Title: CYB5R3 – NADH-cytochrome b5 reductase 3, Homo sapiens (entries 1 to 265 of 1325)

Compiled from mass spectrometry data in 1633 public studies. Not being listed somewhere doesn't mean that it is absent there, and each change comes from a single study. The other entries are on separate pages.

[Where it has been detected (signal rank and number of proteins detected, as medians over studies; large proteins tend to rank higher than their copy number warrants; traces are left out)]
- cultured adipocytes; no. 38 of 6000 (1 study)
- hepatic stellate cells; no. 61 of 6400 (1 study)
- bone marrow mesenchymal stromal cells; no. 59 of 4800 (2 studies, 50 to 68)
- temporal artery; no. 56 of 4200 (1 study)
- HFF-1 cells (Homo sapiens with Human betaherpesvirus 5); no. 67 of 5100 (1 study)
- adrenal gland; no. 85 of 6300 (3 studies, 72 to 310)
- myospheres; no. 57 of 2500 (1 study)
- iPSC-derived endothelial cells; no. 98 of 6700 (1 study)
- adipocytes; no. 76 of 3700 (2 studies, 19 to 130)
- hTERT-BJ-5ta fibroblasts; no. 61 of 2300 (1 study)
- brown adipocytes; no. 73 of 3100 (1 study)
- synovial fibroblasts; no. 64 of 2200 (3 studies, 36 to 780)
- valve interstitial cells; no. 120 of 7600 (1 study)
- occipital artery; no. 90 of 4200 (1 study)
- fibroblasts; no. 110 of 5700 (6 studies, 42 to 890)
- liver sinusoidal endothelial cells; no. 120 of 6800 (1 study)
- pheochromocytoma cells; no. 87 of 3600 (1 study)
- meibomian gland carcinoma cells; no. 89 of 3800 (1 study)
- granulosa cells; no. 96 of 4000 (4 studies, 58 to 160)
- decidua; no. 69 of 1900 (1 study)
- bone marrow stromal cells; no. 84 of 2800 (2 studies, 83 to 86)
- HepAD38 cells; no. 120 of 4400 (1 study)
- skin fibroblasts; no. 110 of 3900 (10 studies, middle half 64 to 260)
- HFF-1 cells; no. 120 of 4700 (4 studies, 90 to 350)
- glioblastoma stem cells; no. 97 of 2900 (2 studies, 81 to 110)
- Flp-In T-REx 293 cells; no. 160 of 8300 (1 study)
- dermal fibroblasts; no. 130 of 5300 (10 studies, middle half 70 to 180)
- OV231 cells; no. 150 of 7200 (1 study)
- proximal tubular epithelial cells; no. 150 of 6400 (1 study)
- 1321N1 cells; no. 200 of 11000 (1 study)
- gingival epithelial cells; no. 64 of 1100 (1 study)
- diffuse intrinsic pontine glioma cells; no. 97 of 2600 (1 study)
- right ventricle myocardium; no. 98 of 2600 (1 study)
- prostate tumor orthograft (Homo sapiens with Mus musculus); no. 110 of 3000 (1 study)
- IMR-90 cells; no. 170 of 7500 (1 study)
- interventricular septum; no. 150 of 5400 (1 study)
- LGG275 astrocytoma cells; no. 150 of 5300 (1 study)
- articular chondrocytes; no. 130 of 4000 (2 studies, 100 to 160)
- iPSC-derived astrocytes; no. 170 of 6800 (4 studies, 98 to 380)
- platelets; no. 120 of 3100 (7 studies, 99 to 480)
- hepatic progenitor cells; no. 120 of 3400 (1 study)
- N/TERT-1 keratinocytes; no. 180 of 6900 (1 study)
- Tig120 fibroblasts; no. 130 of 3500 (1 study)
- skull bone marrow; no. 140 of 4300 (1 study)
- muscle-tendon tissue; no. 120 of 3000 (1 study)
- foreskin fibroblasts; no. 120 of 3000 (3 studies, 61 to 660)
- intestinal organoid monolayers (Homo sapiens with microbial community); no. 180 of 6300 (1 study)
- HSMM-C3 cells; no. 150 of 4100 (1 study)
- hepatocyte-like cells; no. 130 of 3300 (1 study)
- paraganglioma; no. 140 of 3500 (1 study)
- dermal lymphatic endothelial cells; no. 160 of 4600 (1 study)
- liver endothelial cells; no. 220 of 8400 (1 study)
- cardiac fibroblasts; no. 130 of 3200 (2 studies, 55 to 210)
- kidney tubular epithelial cells; no. 240 of 9200 (1 study)
- SU.86.86 cells; no. 220 of 7900 (1 study)
- myoblasts (Homo sapiens with Zika virus); no. 140 of 3300 (1 study)
- carotid atherosclerotic plaque; no. 140 of 3000 (2 studies, 130 to 150)
- skin mast cells; no. 140 of 2900 (1 study)
- cancer-associated fibroblasts; no. 210 of 6700 (2 studies, 67 to 360)
- LX-2 cells; no. 220 of 7300 (2 studies, 65 to 380)
- KURAMOCHI cells; no. 190 of 5100 (1 study)
- femoral artery; no. 160 of 3600 (1 study)
- thoracic aorta; no. 220 of 6800 (1 study)
- craniopharyngioma; no. 160 of 3600 (1 study)
- HFFF-TERT fibroblasts (Homo sapiens with human cytomegalovirus); no. 200 of 5800 (1 study)
- subcutaneous adipose tissue; no. 150 of 3100 (4 studies, 50 to 210)
- PEO1 cells; no. 220 of 6300 (1 study)
- amnion; no. 120 of 2100 (1 study)
- testis; no. 170 of 3900 (2 studies, 40 to 300)
- right atrial appendage; no. 170 of 3900 (1 study)
- SK-MEL-239 cells; no. 190 of 4700 (1 study)
- RH36 cells; no. 180 of 4300 (1 study)
- myotubes; no. 140 of 2500 (3 studies, 97 to 150)
- blood outgrowth endothelial cells; no. 260 of 8300 (1 study)
- OMM2.3 cells; no. 160 of 3300 (1 study)
- infrarenal aorta; no. 140 of 2300 (1 study)
- Purkinje cells; no. 160 of 3400 (1 study)
- pancreatic β-like cell spheroids; no. 140 of 2400 (1 study)
- lentoid bodies; no. 270 of 8700 (1 study)
- induced hepatocytes; no. 220 of 5900 (1 study)
- HFF cells infected with parasites (Toxoplasma gondii with Homo sapiens); no. 180 of 4000 (1 study)
- coronary artery smooth muscle cells; no. 170 of 3600 (2 studies, 160 to 190)
- TT cells; no. 260 of 8100 (1 study)
- melanoma; no. 250 of 7300 (3 studies, 200 to 950)
- stem cell-derived cardiomyocyte aggregates; no. 190 of 4000 (1 study)
- HepaRG cells; no. 140 of 2200 (3 studies, 120 to 160)
- limbal epithelial stem cells; no. 190 of 4100 (1 study)
- osteoblasts; no. 250 of 7100 (1 study)
- lung microvascular endothelial cells; no. 200 of 4600 (1 study)
- thrombus; no. 130 of 1800 (2 studies, 70 to 180)
- type 2 skeletal muscle fibers; no. 130 of 1900 (1 study)
- pelvis bone marrow; no. 220 of 5500 (1 study)
- PNT1A cells; no. 220 of 5300 (1 study)
- 3D bone model; no. 180 of 3300 (1 study)
- skeletal muscle myotubes; no. 180 of 3400 (2 studies, 150 to 210)
- visceral adipose tissue; no. 150 of 2300 (3 studies, 79 to 320)
- endothelial colony forming cells; no. 290 of 8300 (1 study)
- cardiac endothelial cells; no. 290 of 8400 (1 study)
- adipose tissue mast cells; no. 170 of 3000 (1 study)
- type 1 skeletal muscle fibers; no. 140 of 1900 (1 study)
- left atrium; no. 230 of 5300 (1 study)
- 451Lu cells; no. 200 of 4000 (1 study)
- vertebra bone marrow; no. 240 of 5400 (1 study)
- H4 cells; no. 230 of 5100 (1 study)
- 2-cell embryo; no. 250 of 6100 (1 study)
- neural stem cells; no. 300 of 8400 (2 studies, 270 to 320)
- lung tumor; no. 220 of 4700 (5 studies, 150 to 370)
- MDA-MB-415 cells; no. 210 of 4000 (1 study)
- hCMEC/D3 cells; no. 240 of 5500 (2 studies, 76 to 410)
- AC16 cells; no. 260 of 6500 (2 studies, 110 to 420)
- myoblasts; no. 170 of 2700 (2 studies)
- bone marrow mesenchymal stem cells; no. 210 of 4000 (3 studies, 120 to 860)
- dermis; no. 160 of 2300 (3 studies, 140 to 410)
- right atrium; no. 240 of 5200 (2 studies, 230 to 260)
- medulloblastoma tumor; no. 300 of 8300 (1 study)
- COR-L24 cells; no. 310 of 8500 (1 study)
- SaOS-2 cells; no. 280 of 7000 (1 study)
- ARPE-19 cells; no. 270 of 6600 (2 studies, 270 to 280)
- HFE145 cells; no. 170 of 2400 (1 study)
- HEK293T cells (Homo sapiens with Severe acute respiratory syndrome coronavirus 2); no. 250 of 5200 (1 study)
- synovial membrane; no. 290 of 7000 (1 study)
- ERα-CALUX cells; no. 240 of 4700 (1 study)
- SK-MEL-28 cells; no. 290 of 7000 (2 studies, 200 to 380)
- AML blasts; no. 260 of 5800 (2 studies, 170 to 360)
- mature monocyte-derived dendritic cells (Homo sapiens with human herpesvirus 2); no. 220 of 3800 (1 study)
- blood platelets; no. 180 of 2600 (4 studies, 120 to 620)
- cardiac microtissue; no. 200 of 3300 (1 study)
- QH cells; no. 210 of 3500 (1 study)
- BJ fibroblasts; no. 180 of 2500 (1 study)
- trigeminal ganglion; no. 170 of 2300 (1 study)
- mature monocyte-derived dendritic cells; no. 220 of 3800 (1 study)
- gastric tumor stroma; no. 140 of 1500 (1 study)
- germinal vesicle oocytes; no. 280 of 6000 (1 study)
- lung endothelial cells; no. 340 of 8500 (1 study)
- SET-2 cells; no. 280 of 5900 (1 study)
- T24 cells; no. 280 of 5700 (3 studies, 170 to 490)
- jejunal enteroids; no. 300 of 6700 (1 study)
- SK-OV-3 cells; no. 240 of 4400 (4 studies, 200 to 930)
- pancreatic stellate cells; no. 240 of 4200 (1 study)
- left ventricle; no. 260 of 5000 (5 studies, 190 to 300)
- hippocampal graft (Homo sapiens with Mus musculus); no. 320 of 7600 (1 study)
- cartilage; no. 93 of 620 (1 study)
- endometrial stromal cells; no. 130 of 1300 (1 study)
- iPSC-derived cardioids; no. 260 of 4600 (1 study)
- trophectoderm stem cells; no. 210 of 3000 (1 study)
- HMEC-1 cells; no. 220 of 3300 (1 study)
- kidney endothelial cells; no. 350 of 8500 (1 study)
- placenta barrier model; no. 320 of 7000 (1 study)
- patient-derived glioblastoma cells; no. 240 of 4100 (1 study)
- medulloblastoma; no. 340 of 7700 (2 studies, 290 to 390)
- KGN cells; no. 250 of 4100 (3 studies, 160 to 400)
- glomeruli; no. 240 of 3800 (2 studies, 230 to 250)
- enteroids; no. 310 of 6300 (1 study)
- SW1990 cells; no. 330 of 7000 (1 study)
- low-grade serous ovarian cancer cells; no. 230 of 3400 (1 study)
- mobilized peripheral blood CD34+ cells; no. 360 of 8300 (1 study)
- T-REx-293 cells; no. 330 of 7100 (2 studies, 300 to 360)
- HepG2 cells; no. 300 of 5800 (21 studies, middle half 190 to 530)
- kidney tubulointerstitium; no. 330 of 6800 (1 study)
- meninges; no. 210 of 2800 (2 studies, 170 to 240)
- iPSC-derived myoblasts; no. 300 of 5700 (1 study)
- iPSC-derived cardiac cells; no. 330 of 6800 (1 study)
- HUVEC; no. 310 of 6000 (7 studies, 120 to 480)
- aortic endothelial cells; no. 320 of 6100 (2 studies, 240 to 390)
- telencephalic organoids; no. 310 of 5900 (1 study)
- Merkel cell carcinoma xenograft tumor (Homo sapiens with Mus musculus); no. 420 of 11000 (1 study)
- organotypic epidermis; no. 330 of 6700 (1 study)
- pelvis; no. 300 of 5400 (1 study)
- olfactory neuroepithelial cells; no. 220 of 2900 (1 study)
- left ventricle myocardium; no. 210 of 2700 (3 studies, 100 to 480)
- LPS141 cells; no. 330 of 6600 (1 study)
- sonicate fluid; no. 210 of 2700 (1 study)
- monocyte-derived mature dendritic cells (Homo sapiens with Human alphaherpesvirus 2); no. 260 of 3900 (1 study)
- bronchial epithelial cells (Homo sapiens with Severe acute respiratory syndrome-related coronavirus); no. 300 of 5400 (1 study)
- HCC1937 cells; no. 260 of 4100 (1 study)
- ovarian tumor; no. 360 of 7300 (3 studies, 320 to 650)
- ovary; no. 250 of 3600 (2 studies, 140 to 360)
- lung alveoli; no. 170 of 1700 (1 study)
- hepatocytes; no. 250 of 3500 (7 studies, 150 to 460)
- liver metastasis; no. 350 of 7000 (1 study)
- Expi293F cells; no. 250 of 3400 (1 study)
- mature monocyte-derived dendritic cells (Homo sapiens with human herpesvirus 1); no. 260 of 3800 (1 study)
- epidermal keratinocytes; no. 230 of 2900 (3 studies, 220 to 400)
- vertebra; no. 320 of 5700 (1 study)
- ovarian carcinoma; no. 280 of 4400 (1 study)
- monocyte-derived mature dendritic cells; no. 270 of 3900 (1 study)
- thyroid gland; no. 270 of 4000 (3 studies, 200 to 380)
- liver spheroids; no. 260 of 3700 (2 studies, 240 to 290)
- aortic smooth muscle cells; no. 310 of 5300 (1 study)
- monocyte-derived mature dendritic cells (Homo sapiens with Human alphaherpesvirus 1); no. 270 of 3900 (1 study)
- HEK293 Flp-In cells; no. 400 of 8400 (1 study)
- meningioma; no. 180 of 1600 (2 studies, 86 to 260)
- amniotic fluid cells; no. 230 of 2700 (1 study)
- U-87 MG cells; no. 320 of 5200 (4 studies, 180 to 620)
- bladder cancer cell lines; no. 310 of 4900 (1 study)
- WI-38 cells; no. 220 of 2500 (1 study)
- bile duct; no. 230 of 2800 (2 studies, 24 to 440)
- iPSC-derived cardiomyocytes; no. 310 of 4600 (8 studies, middle half 210 to 410)
- brain organoids (Homo sapiens with Oropouche virus); no. 330 of 5200 (1 study)
- skull; no. 300 of 4200 (2 studies, 250 to 340)
- RD cells; no. 400 of 7700 (2 studies, 380 to 420)
- peripheral blood AML blasts; no. 340 of 5500 (1 study)
- bronchial epithelial cells (Homo sapiens with Severe acute respiratory syndrome coronavirus 2); no. 340 of 5400 (1 study)
- glioma stem cells; no. 390 of 7000 (3 studies, 210 to 480)
- liver; no. 310 of 4700 (21 studies, middle half 280 to 380)
- iris; no. 240 of 2800 (1 study)
- olfactory mucosa; no. 270 of 3300 (1 study)
- GAMG cells; no. 380 of 7000 (2 studies, 360 to 400)
- MKL-1 cells (Homo sapiens with Merkel cell polyomavirus); no. 290 of 3900 (1 study)
- brain endothelial cells; no. 430 of 8500 (1 study)
- pancreatic tumor epithelium; no. 270 of 3200 (1 study)
- oral squamous cell carcinoma; no. 320 of 4600 (1 study)
- leukemic stem/progenitor cells; no. 420 of 7800 (1 study)
- myocardium; no. 250 of 2800 (1 study)
- pericytes; no. 380 of 6500 (1 study)
- peripheral blood mononuclear cells; no. 370 of 5900 (5 studies, 170 to 1100)
- astrocytes (Homo sapiens with Human immunodeficiency virus 1 with Severe acute respiratory syndrome coronavirus 2); no. 360 of 5600 (1 study)
- Hep3B2.1-7 cells; no. 390 of 6600 (1 study)
- microglia; no. 410 of 7200 (1 study)
- ME-1 cells; no. 370 of 5800 (1 study)
- RCC4 cells; no. 390 of 6300 (1 study)
- mitral valve; no. 210 of 1900 (2 studies, 140 to 280)
- bone marrow mesenchymal progenitor cells; no. 290 of 3500 (1 study)
- adipose-derived stem cells; no. 270 of 3100 (1 study)
- hepatocyte spheroids; no. 280 of 3200 (3 studies, 160 to 280)
- astrocytes (Homo sapiens with Severe acute respiratory syndrome coronavirus 2); no. 370 of 5600 (1 study)
- SNU-387 cells; no. 390 of 6300 (2 studies, 360 to 420)
- DKFZ-BT66 cells; no. 380 of 5700 (1 study)
- blastocyst; no. 380 of 5800 (1 study)
- heart left ventricle; no. 280 of 3100 (5 studies, 200 to 340)
- primary hepatocytes; no. 350 of 4900 (3 studies, 260 to 580)
- internal thoracic artery endothelial cells; no. 280 of 3000 (1 study)
- urothelial tumor cells; no. 310 of 3700 (1 study)
- cytotrophoblast progenitor cells; no. 270 of 2900 (1 study)
- skin organoid epidermis; no. 420 of 7100 (1 study)
- bronchial epithelial cells; no. 310 of 3700 (3 studies, 300 to 960)
- brainstem; no. 320 of 4000 (1 study)
- CuFi-5 cells; no. 310 of 3700 (1 study)
- OVCAR-3 cells; no. 480 of 8700 (2 studies, 210 to 740)
- iPSC-derived midbrain dopaminergic neurons; no. 420 of 6800 (2 studies, 340 to 510)
- macrophages; no. 310 of 3600 (2 studies, 270 to 350)
- HEK293A cells; no. 340 of 4400 (1 study)
- QBI-293 cells; no. 430 of 7000 (1 study)
- NCH82 cells; no. 260 of 2600 (1 study)
- heart; no. 250 of 2400 (6 studies, 160 to 830)
- head and neck squamous cell carcinoma tumor; no. 500 of 9200 (1 study)
- pancreatic tumor stroma; no. 230 of 1900 (1 study)
- aortic valve; no. 330 of 3800 (1 study)
- breast; no. 270 of 2600 (5 studies, 170 to 300)
- premotor cortex; no. 320 of 3700 (1 study)
- acute myeloid leukemia cells; no. 350 of 4300 (1 study)
- keratinocytes; no. 340 of 4100 (6 studies, 170 to 1100)
- cultured cancer cells; no. 490 of 8300 (1 study)
- pluripotent stem cell-derived neurons; no. 340 of 4100 (1 study)
- OVSAHO cells; no. 380 of 5000 (1 study)
- JHOC-5 cells; no. 450 of 6900 (2 studies, 380 to 520)
- SCC-25 cells; no. 310 of 3300 (1 study)
- mammary gland; no. 170 of 950 (1 study)
- iPSC-derived neurons; no. 450 of 6800 (6 studies, 260 to 1400)
- SGBS preadipocytes; no. 280 of 2600 (1 study)
- lung adenocarcinoma cells; no. 410 of 5600 (3 studies, 250 to 1500)
- Calu-3 cells; no. 480 of 7400 (2 studies, 350 to 610)
- colorectal cancer organoids; no. 440 of 6200 (3 studies, 350 to 1400)
- tumor pericytes; no. 410 of 5600 (1 study)
- podocytes; no. 290 of 2700 (2 studies)